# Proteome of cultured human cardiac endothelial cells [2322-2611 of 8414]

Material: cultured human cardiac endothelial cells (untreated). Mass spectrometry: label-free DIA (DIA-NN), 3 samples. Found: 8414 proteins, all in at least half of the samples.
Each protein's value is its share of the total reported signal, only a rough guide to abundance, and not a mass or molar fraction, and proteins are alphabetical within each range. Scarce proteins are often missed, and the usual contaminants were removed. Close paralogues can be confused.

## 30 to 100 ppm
  AASDHPPT – L-aminoadipate-semialdehyde dehydrogenase-phosphopantetheinyl transferase
  ACAT2 – Acetyl-CoA acetyltransferase, cytosolic
  ACOT13 – Acyl-coenzyme A thioesterase 13
  ACSL1 – Long-chain-fatty-acid--CoA ligase 1
  ACTBL2 – Beta-actin-like protein 2
  ADAM9 – Disintegrin and metalloproteinase domain-containing protein 9
  ADI1 – Acireductone dioxygenase
  ADPGK – ADP-dependent glucokinase
  AFAP1L1 – Actin filament-associated protein 1-like 1
  AFG3L2 – Mitochondrial inner membrane m-AAA protease component AFG3L2
  AGO2 – Protein argonaute-2
  AKR1C3 – Aldo-keto reductase family 1 member C3
  AKT1S1 – Proline-rich AKT1 substrate 1
  ALDH16A1 – Aldehyde dehydrogenase family 16 member A1
  ALDH1B1 – Aldehyde dehydrogenase X, mitochondrial
  APOBEC3C – DNA dC->dU-editing enzyme APOBEC-3C
  ARAP1 – Arf-GAP with Rho-GAP domain, ANK repeat and PH domain-containing protein 1
  ARFGAP2 – ADP-ribosylation factor GTPase-activating protein 2
  ARFGAP3 – ADP-ribosylation factor GTPase-activating protein 3
  ARHGEF2 – Rho guanine nucleotide exchange factor 2
  ARHGEF7 – Rho guanine nucleotide exchange factor 7
  ARMCX3 – Armadillo repeat-containing X-linked protein 3
  ASMTL – Probable bifunctional dTTP/UTP pyrophosphatase/methyltransferase protein
  ASPSCR1 – Tether containing UBX domain for GLUT4
  ATG3 – Ubiquitin-like-conjugating enzyme ATG3
  ATG4B – Cysteine protease ATG4B
  ATP5IF1 – ATPase inhibitor, mitochondrial
  ATP6V1H – V-type proton ATPase subunit H
  BCAM – Basal cell adhesion molecule
  BID – BH3-interacting domain death agonist
  BMX – Cytoplasmic tyrosine-protein kinase BMX
  C11orf98 – Uncharacterized protein C11orf98
  CAMK2G – Calcium/calmodulin-dependent protein kinase type II subunit gamma
  CARS2 – Probable cysteine--tRNA ligase, mitochondrial
  CAV2 – Caveolin-2
  CBFB – Core-binding factor subunit beta
  CBS – Cystathionine beta-synthase
  CD2AP – CD2-associated protein
  CDC42BPB – Serine/threonine-protein kinase MRCK beta
  CDK17 – Cyclin-dependent kinase 17
  CDK5RAP3 – CDK5 regulatory subunit-associated protein 3
  CEP170 – Centrosomal protein of 170 kDa
  CETN2 – Centrin-2
  CHID1 – Chitinase domain-containing protein 1
  CHMP4A – Charged multivesicular body protein 4a
  CHP1 – Calcineurin B homologous protein 1
  CISD2 – CDGSH iron-sulfur domain-containing protein 2
  CLIP1 – CAP-Gly domain-containing linker protein 1
  CLIP2 – CAP-Gly domain-containing linker protein 2
  CLPP – ATP-dependent Clp protease proteolytic subunit, mitochondrial
  CNOT1 – CCR4-NOT transcription complex subunit 1
  COL8A1 – Collagen alpha-1(VIII) chain
  COMMD1 – COMM domain-containing protein 1
  COMMD10 – COMM domain-containing protein 10
  COMMD9 – COMM domain-containing protein 9
  CRAT – Carnitine O-acetyltransferase
  CRELD2 – Protein disulfide isomerase CRELD2
  CST3 – Cystatin-C
  CSTF3 – Cleavage stimulation factor subunit 3
  CTIF – CBP80/20-dependent translation initiation factor
  DAG1 – Dystroglycan 1
  DAPK3 – Death-associated protein kinase 3
  DCPS – m7GpppX diphosphatase
  DCTN4 – Dynactin subunit 4
  DCTN5 – Dynactin subunit 5
  DDI2 – Protein DDI1 homolog 2
  DDX3Y – ATP-dependent RNA helicase DDX3Y
  DERA – Deoxyribose-phosphate aldolase
  DGKA – Diacylglycerol kinase alpha
  DHRS4 – Dehydrogenase/reductase SDR family member 4
  DNAJA3 – DnaJ homolog subfamily A member 3, mitochondrial
  DNAJC1 – DnaJ homolog subfamily C member 1
  DNAJC7 – DnaJ homolog subfamily C member 7
  DNM3 – Dynamin-3
  DOCK1 – Dedicator of cytokinesis protein 1
  DOCK4 – Dedicator of cytokinesis protein 4
  DOCK6 – Dedicator of cytokinesis protein 6
  DPY19L1 – Protein C-mannosyl-transferase DPY19L1
  DST – Dystonin
  DUSP23 – Dual specificity protein phosphatase 23
  DUT – Deoxyuridine 5'-triphosphate nucleotidohydrolase, mitochondrial
  DYNLT1 – Dynein light chain Tctex-type 1
  EDC4 – Enhancer of mRNA-decapping protein 4
  EGLN1 – Egl nine homolog 1
  EIF2AK2 – Interferon-induced, double-stranded RNA-activated protein kinase
  EIF2B1 – Translation initiation factor eIF2B subunit alpha
  EIF2B4 – Translation initiation factor eIF2B subunit delta
  EMC8 – ER membrane protein complex subunit 8
  EPN1 – Epsin-1
  EPN2 – Epsin-2
  EPS15 – Epidermal growth factor receptor substrate 15
  ERG – Transcriptional regulator ERG
  ERI3 – ERI1 exoribonuclease 3
  EXOC5 – Exocyst complex component 5
  EXOC8 – Exocyst complex component 8
  FAHD2B/FAHD2A – Oxaloacetate tautomerase FAHD2B, mitochondrial
  FGD5 – FYVE, RhoGEF and PH domain-containing protein 5
  FGF2 – Fibroblast growth factor 2
  FIP1L1 – Pre-mRNA 3'-end-processing factor FIP1
  FKBP14 – Peptidyl-prolyl cis-trans isomerase FKBP14
  FLI1 – Friend leukemia integration 1 transcription factor
  FLT1 – Vascular endothelial growth factor receptor 1
  FN3KRP – Ketosamine-3-kinase
  FRMD8 – FERM domain-containing protein 8
  FSTL1 – Follistatin-related protein 1
  FTSJ3 – pre-rRNA 2'-O-ribose RNA methyltransferase FTSJ3
  FUCA2 – Plasma alpha-L-fucosidase
  GAMT – Guanidinoacetate N-methyltransferase
  GBF1 – Golgi-specific brefeldin A-resistance guanine nucleotide exchange factor 1
  GCLM – Glutamate--cysteine ligase regulatory subunit
  GIPC1 – PDZ domain-containing protein GIPC1
  GLMP – Glycosylated lysosomal membrane protein
  GNL3 – Guanine nucleotide-binding protein-like 3
  GNPNAT1 – Glucosamine 6-phosphate N-acetyltransferase
  GRWD1 – Glutamate-rich WD repeat-containing protein 1
  GSDME – Gasdermin-E
  GSK3B – Glycogen synthase kinase-3 beta
  HEATR1 – HEAT repeat-containing protein 1
  HINT2 – Adenosine 5'-monophosphoramidase HINT2
  HSDL2 – Hydroxysteroid dehydrogenase-like protein 2
  HYAL2 – Hyaluronidase-2
  IBA57 – Iron-sulfur cluster assembly factor IBA57, mitochondrial
  ICMT – Protein-S-isoprenylcysteine O-methyltransferase
  IMPDH1 – Inosine-5'-monophosphate dehydrogenase 1
  IRF2BP2 – Interferon regulatory factor 2-binding protein 2
  ISG15 – Ubiquitin-like protein ISG15
  IVD – Isovaleryl-CoA dehydrogenase, mitochondrial
  JAG2 – Protein jagged-2
  KDR – Vascular endothelial growth factor receptor 2
  KIF13A – Kinesin-like protein KIF13A
  KIF18B – Kinesin-like protein KIF18B
  KIFBP – KIF-binding protein
  LACTB – Serine beta-lactamase-like protein LACTB, mitochondrial
  LIG4 – DNA ligase 4
  LIPA – Lysosomal acid lipase/cholesteryl ester hydrolase
  LMAN2L – VIP36-like protein
  LRPAP1 – Alpha-2-macroglobulin receptor-associated protein
  LSM2 – U6 snRNA-associated Sm-like protein LSm2
  LUC7L3 – Luc7-like protein 3
  M6PR – Cation-dependent mannose-6-phosphate receptor
  MAP2K2 – Dual specificity mitogen-activated protein kinase kinase 2
  MAP7D1 – MAP7 domain-containing protein 1
  MCCC2 – Methylcrotonoyl-CoA carboxylase beta chain, mitochondrial
  MCRIP1 – Mapk-regulated corepressor-interacting protein 1
  MESD – LRP chaperone MESD
  MFAP2 – Microfibrillar-associated protein 2
  MICAL3 – [F-actin]-monooxygenase MICAL3
  MICOS10 – MICOS complex subunit MIC10
  MICOS13 – MICOS complex subunit MIC13
  MMP1 – Interstitial collagenase
  MRPL38 – Large ribosomal subunit protein mL38
  MRPL39 – Large ribosomal subunit protein mL39
  MRPL41 – Large ribosomal subunit protein mL41
  MRPL43 – Large ribosomal subunit protein mL43
  MRPL46 – Large ribosomal subunit protein mL46
  MRPL47 – Large ribosomal subunit protein uL29m
  MRPS16 – Small ribosomal subunit protein bS16m
  MRTO4 – mRNA turnover protein 4 homolog
  MTMR6 – Phosphatidylinositol-3,5-bisphosphate 3-phosphatase MTMR6
  MTOR – Serine/threonine-protein kinase mTOR
  MTX2 – Metaxin-2
  NADSYN1 – Glutamine-dependent NAD(+) synthetase
  NDUFA6 – NADH dehydrogenase [ubiquinone] 1 alpha subcomplex subunit 6
  NDUFA7 – NADH dehydrogenase [ubiquinone] 1 alpha subcomplex subunit 7
  NDUFB7 – NADH dehydrogenase [ubiquinone] 1 beta subcomplex subunit 7
  NDUFS6 – NADH dehydrogenase [ubiquinone] iron-sulfur protein 6, mitochondrial
  NEMF – Ribosome quality control complex subunit NEMF
  NFIB – Nuclear factor 1 B-type
  NID2 – Nidogen-2
  NIPSNAP3A – Protein NipSnap homolog 3A
  NIT1 – Deaminated glutathione amidase
  NLN – Neurolysin, mitochondrial
  NOC2L – Nucleolar complex protein 2 homolog
  NPEPL1 – Probable aminopeptidase NPEPL1
  NRBP1 – Nuclear receptor-binding protein
  NT5DC2 – 5'-nucleotidase domain-containing protein 2
  NUBP2 – Cytosolic Fe-S cluster assembly factor NUBP2
  NUDT9 – ADP-ribose pyrophosphatase, mitochondrial
  NUP107 – Nuclear pore complex protein Nup107
  NUP133 – Nuclear pore complex protein Nup133
  NUP155 – Nuclear pore complex protein Nup155
  NUP160 – Nuclear pore complex protein Nup160
  NUP62 – Nuclear pore glycoprotein p62
  NUP88 – Nuclear pore complex protein Nup88
  OSBPL8 – Oxysterol-binding protein-related protein 8
  PCCA – Propionyl-CoA carboxylase alpha chain, mitochondrial
  PDCD10 – Programmed cell death protein 10
  PDCD11 – Protein RRP5 homolog
  PDPR – Pyruvate dehydrogenase phosphatase regulatory subunit, mitochondrial
  PGGHG – Protein-glucosylgalactosylhydroxylysine glucosidase
  PHF5A – PHD finger-like domain-containing protein 5A
  PLAA – Phospholipase A-2-activating protein
  PMPCA – Mitochondrial-processing peptidase subunit alpha
  PMPCB – Mitochondrial-processing peptidase subunit beta
  PNPT1 – Polyribonucleotide nucleotidyltransferase 1, mitochondrial
  POFUT2 – GDP-fucose protein O-fucosyltransferase 2
  POGLUT1 – Protein O-glucosyltransferase 1
  POLR2A – DNA-directed RNA polymerase II subunit RPB1
  POLR2C – DNA-directed RNA polymerase II subunit RPB3
  POLR2E – DNA-directed RNA polymerases I, II, and III subunit RPABC1
  PPFIBP1 – Liprin-beta-1
  PPID – Peptidyl-prolyl cis-trans isomerase D
  PPP2R5D – Serine/threonine-protein phosphatase 2A 56 kDa regulatory subunit delta isoform
  PPP5C – Serine/threonine-protein phosphatase 5
  PPP6C – Serine/threonine-protein phosphatase 6 catalytic subunit
  PRKAG1 – 5'-AMP-activated protein kinase subunit gamma-1
  PRPF3 – U4/U6 small nuclear ribonucleoprotein Prp3
  PRPF38A – Pre-mRNA-splicing factor 38A
  PSMG1 – Proteasome assembly chaperone 1
  PSPH – Phosphoserine phosphatase
  PTGS1 – Prostaglandin G/H synthase 1
  PURA – Transcriptional activator protein Pur-alpha
  QSOX2 – Sulfhydryl oxidase 2
  RAB3B – Ras-related protein Rab-3B
  REL – Proto-oncogene c-Rel
  RETSAT – All-trans-retinol 13,14-reductase
  RPA3 – Replication protein A 14 kDa subunit
  RPP30 – Ribonuclease P protein subunit p30
  RPS4Y2 – Small ribosomal subunit protein eS4, Y isoform 2
  RRM1 – Ribonucleoside-diphosphate reductase large subunit
  RRP12 – RRP12-like protein
  SAR1B – Small COPII coat GTPase SAR1B
  SCAMP2 – Secretory carrier-associated membrane protein 2
  SEC24B – Protein transport protein Sec24B
  SEPTIN10 – Septin-10
  SEPTIN8 – Septin-8
  SH3D19 – SH3 domain-containing protein 19
  SH3GLB2 – Endophilin-B2
  SHC1 – SHC-transforming protein 1
  SHOC2 – Leucine-rich repeat protein SHOC-2
  SIRPA – Tyrosine-protein phosphatase non-receptor type substrate 1
  SLC12A9 – Solute carrier family 12 member 9
  SLC17A5 – Sialin
  SLC2A1 – Solute carrier family 2, facilitated glucose transporter member 1
  SLC35F6 – Solute carrier family 35 member F6
  SLFN5 – Schlafen family member 5
  SMDT1 – Essential MCU regulator, mitochondrial
  SMN1 – Survival motor neuron protein
  SPTBN2 – Spectrin beta chain, non-erythrocytic 2
  SQSTM1 – Sequestosome-1
  SRP54 – Signal recognition particle subunit SRP54
  SRSF5 – Serine/arginine-rich splicing factor 5
  STAM2 – Signal transducing adapter molecule 2
  STIM1 – Stromal interaction molecule 1
  STK3 – Serine/threonine-protein kinase 3
  STRN – Striatin
  SUMF1 – Formylglycine-generating enzyme
  SVIL – Supervillin
  SYNJ2BP – Synaptojanin-2-binding protein
  TACC1 – Transforming acidic coiled-coil-containing protein 1
  TBC1D22A – TBC1 domain family member 22A
  TBC1D9B – TBC1 domain family member 9B
  TCAF2 – TRPM8 channel-associated factor 2
  TCOF1 – Treacle protein
  TFPI – Tissue factor pathway inhibitor
  THOP1 – Thimet oligopeptidase
  THUMPD1 – THUMP domain-containing protein 1
  TIMM22 – Mitochondrial import inner membrane translocase subunit Tim22
  TIMM50 – Mitochondrial import inner membrane translocase subunit TIM50
  TIMM9 – Mitochondrial import inner membrane translocase subunit Tim9
  TMBIM6 – Bax inhibitor 1
  TMEM126A – Transmembrane protein 126A
  TNFAIP8L1 – Tumor necrosis factor alpha-induced protein 8-like protein 1
  TOM1 – Target of Myb1 membrane trafficking protein
  TRA2A – Transformer-2 protein homolog alpha
  TSC22D3 – TSC22 domain family protein 3
  TSFM – Elongation factor Ts, mitochondrial
  TXN2 – Thioredoxin, mitochondrial
  UBE2G2 – Ubiquitin-conjugating enzyme E2 G2
  UBE3C – Ubiquitin-protein ligase E3C
  UBTD2/UBTD1 – Ubiquitin domain-containing protein 2
  UBTF – Nucleolar transcription factor 1
  UMPS – Uridine 5'-monophosphate synthase
  USP6NL – USP6 N-terminal-like protein
  VAMP7 – Vesicle-associated membrane protein 7
  VAMP8 – Vesicle-associated membrane protein 8
  VPS11 – Vacuolar protein sorting-associated protein 11 homolog
  VPS25 – Vacuolar protein-sorting-associated protein 25
  VPS26B – Vacuolar protein sorting-associated protein 26B
  VPS26C – Vacuolar protein sorting-associated protein 26C
  VTI1B – Vesicle transport through interaction with t-SNAREs homolog 1B
  VWA5A – von Willebrand factor A domain-containing protein 5A
  WASH3P/WASH2P – Putative WAS protein family homolog 3
  WBP2 – WW domain-binding protein 2
  XXYLT1 – Xyloside xylosyltransferase 1
  YARS2 – Tyrosine--tRNA ligase, mitochondrial
  YIPF5 – Protein YIPF5
  ZC3H15 – Zinc finger CCCH domain-containing protein 15
  ZC3HAV1L – Zinc finger CCCH-type antiviral protein 1-like
  ZNF428 – Zinc finger protein 428